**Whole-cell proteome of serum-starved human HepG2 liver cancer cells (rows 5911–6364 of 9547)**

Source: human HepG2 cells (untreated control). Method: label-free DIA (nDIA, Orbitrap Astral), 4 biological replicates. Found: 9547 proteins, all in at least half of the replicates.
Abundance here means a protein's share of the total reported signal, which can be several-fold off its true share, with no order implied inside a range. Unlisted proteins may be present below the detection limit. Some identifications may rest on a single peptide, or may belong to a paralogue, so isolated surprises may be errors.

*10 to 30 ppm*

- A1CF
- ABCC2
- ABL2
- ADAP1
- ADH1B
- AGO3
- AHR
- AP4M1
- ARL15
- ASXL2
- ATG13
- AURKA
- AURKB
- BIRC2
- BRPF1
- BRWD1
- C4B
- CABLES1
- CBLB
- CCDC85C
- CCDC88C
- CEMIP
- CHAC2
- CHCHD4
- CNOT4
- COLGALT2
- COX18
- CRLF3
- CRTC1
- CXorf38
- CYBC1
- CYP2W1
- DCP2
- DDHD2
- DDO
- DDX59
- DPEP1
- DTNA
- EDEM2
- ERN1
- ERO1B
- FAM171A1
- FAM83G
- FAS
- FASTKD3
- FBLIM1
- FBXL20
- FCHO2
- FKRP
- GALNT13
- GFOD1
- GSTM1
- GTF2H5
- HDAC3
- HDAC5
- HRC
- HYCC1
- IMPACT
- INCENP
- IPO13
- JTB
- KCTD10
- KHK
- KLHL9
- LGALS2
- LIMD1
- LYN
- MAFF
- MAGED4
- MAN2A2
- MARK3
- MAZ
- MBTD1
- MDK
- MED31
- MED8
- MERTK
- METAP1D
- METTL15P1
- METTL2B
- METTL8
- MMP11
- MPDZ
- MRPL32
- MTFMT
- MYO5A
- NAA16
- NAV3
- NCOA3
- NFKBIA
- NR2C2
- OPTN
- OSMR
- PAIP2
- PATZ1
- PDP1
- PHKA1
- PHLDB1
- PINX1
- PLD2
- POLR2M
- PPT2
- PRDM10
- PTOV1
- PXK
- R3HCC1
- RAB15
- RBIS
- RHOB
- RHOF
- RIPOR1
- RPS6KA2
- SCGN
- SENP8
- SEPSECS
- SERPINI1
- SETDB1
- SIRT2
- SLC12A6
- SLC25A14
- SLC25A21
- SLC39A11
- SLMAP
- SPC25
- STK35
- STX3
- TAF12
- TBC1D22B
- TBP
- TDRD5
- TEAD4
- TFDP1
- TMEM259
- TMEM59
- TRMT13
- TTC5
- TTYH3
- USF1
- VCAN
- VMA12
- WNK2
- WRAP53
- WRN
- ZBED1
- ZKSCAN8
- ZNF148
- ZNF219
- ZNF292
- ZNF768
- ZYG11B

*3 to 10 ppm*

- A1BG
- ABHD17A
- ABL1
- ACD
- ACSM3
- ACTR8
- ADARB1
- ADGRE5
- ADH1C
- AFAP1
- AFG1L
- AGTPBP1
- AIG1
- ALAS1
- ANKRD27
- ANKRD54
- ANTXR2
- APC
- APOBEC3C
- ARHGEF28
- ARID4B
- ARK2N
- ARMH3
- ASAP3
- ATCAY
- ATF7IP
- ATR
- AURKAIP1
- B4GALT3
- BHLHA15
- BLTP3B
- BORCS6
- BORCS7
- BPIFB2
- BRD9
- BTN2A2
- C2orf69
- CALCOCO2
- CASP2
- CCDC88A
- CCND1
- CCNT1
- CCNT2
- CCNY
- CCPG1
- CD109
- CDA
- CDCA5
- CDHR2
- CENPS
- CEP192
- CEP85
- CGNL1
- CHAF1A
- CHEK1
- CIDEB
- CLK4
- CNNM2
- CNOT8
- COMMD6
- COQ3
- CPEB2
- CRADD
- CRELD1
- CRYBG3
- CTDSP1
- CYSRT1
- DCAF16
- DIPK2A
- DNAH5
- DNAJB2
- DNMBP
- DOLPP1
- DOP1B
- DXO
- E2F4
- EDRF1
- EIF4ENIF1
- EMSY
- ENPP3
- ENTPD6
- ERCC5
- EXOG
- F3
- FAIM
- FAM118B
- FAM120C
- FAM241A
- FAM32A
- FANCD2
- FBXL15
- FBXL6
- FCHSD2
- FMO5
- FOXJ3
- FST
- GJB1
- GLYCTK
- GOLT1A
- GPATCH1
- GPRC5C
- GRAMD1A
- GSE1
- HDAC4
- HEMK2
- HIP1
- HLA-H
- HMGCR
- HNF1A
- HOMER1
- HSP90AB4P
- IGDCC4
- IGFBP1
- ING2
- INO80E
- IQGAP3
- ISG20L2
- ITPKA
- IVNS1ABP
- JAM3
- KAT2B
- KCTD14
- KDM5A
- KDM6A
- KIAA1671
- KLHL36
- LDHD
- LIN54
- LRCH4
- LRP10
- LRRC14
- MAPT
- MARF1
- MCRS1
- MED11
- MED13
- METTL15
- MGAT4B
- MIDEAS
- MIEF1
- MKLN1
- MLX
- MMAA
- MMD
- MMP15
- MNX1
- MOCS1
- MON1B
- MSRB2
- MTMR7
- MTNAP1
- MTUS1
- MYORG
- MZT2A
- NAB1
- NAT1
- NAV2
- NBEAL2
- NCAPH2
- NCOA6
- NCOR2
- NDUFC1
- NF2
- NOL3
- NR2F6
- NSMAF
- NSUN3
- NTAN1
- ONECUT2
- OTUD7B
- PAPOLG
- PARVB
- PCTP
- PDE3B
- PEDS1
- PET117
- PHC1
- PHLDA2
- PIK3R2
- PITPNM1
- PLEKHA1
- PLEKHA6
- PLPP6
- PLXND1
- POLR3G
- POT1
- PPDPF
- PPFIA3
- PPP1R13B
- PPP1R13L
- PPP1R3D
- PRADC1
- PRELP
- PRODH2
- PSEN1
- PTPRM
- PYROXD1
- QSOX1
- RAB1C
- RAB20
- RAB42
- RAB5IF
- RAC2
- RAC3
- RAD1
- RANGRF
- RASSF2
- RBFA
- RBM45
- RCCD1
- RELL1
- RIOK3
- RLF
- RNF113B
- RNF181
- RP9
- RTKN
- SC5D
- SCYL3
- SDHAF2
- SDHAF3
- SDHAF4
- SEC14L2
- SELENOP
- SETMAR
- SEZ6L2
- SFXN5
- SGPP1
- SH2B1
- SH3PXD2A
- SIAE
- SIDT2
- SIK3
- SLC12A5
- SLC25A29
- SLC25A46
- SLC2A8
- SLC35B1
- SLC35F6
- SLC39A3
- SLC67A1
- SLC6A9
- SMAD5
- SMIM12
- SMIM7
- SNX14
- SOX9
- STEEP1
- STK11IP
- SUFU
- SUPT20H
- SUSD2
- TADA1
- TADA3
- TAF8
- TANGO6
- TBC1D10A
- TBC1D2B
- TBC1D8B
- TBC1D9
- TCF25
- TDRKH
- TGFBR1
- TGIF1
- TLK1
- TMEM101
- TMEM222
- TNIP1
- TOR2A
- TRIM11
- TSPYL1
- TSR3
- TTC7A
- TTL
- TUSC2
- UBN2
- UGT2B7
- UIMC1
- UNK
- USP22
- USP32
- USP6NL
- VKORC1
- VPS26C
- VPS39
- VRK3
- WASHC2C
- WDFY3
- WDR45
- WIPI1
- XYLT2
- YOD1
- ZBTB33
- ZBTB40
- ZCCHC17
- ZDHHC17
- ZDHHC20
- ZFYVE9
- ZNF24
- ZNF444
- ZNF621
- ZNF629
- ZNF800
- ZSWIM8